Tyrosine--tRNA ligase (tyrS) in Pseudomonas aeruginosa

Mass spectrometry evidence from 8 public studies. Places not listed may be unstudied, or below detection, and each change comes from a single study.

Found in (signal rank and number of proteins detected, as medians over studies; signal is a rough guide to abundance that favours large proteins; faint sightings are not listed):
cultured cells  rank 1200 of 2800 (5 studies, 630 to 1800)

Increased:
10 µM calprotectin vs untreated, in Pseudomonas aeruginosa PA14 cells grown in metal-replete chemically defined medium: 1.6× (n=5)
miaA deletion vs wild type, in Pseudomonas aeruginosa PA14 cultures: 62× (n=3)
3 h vs 1 h of growth, in Pseudomonas aeruginosa PA14 liquid cultures: 3× (n=4)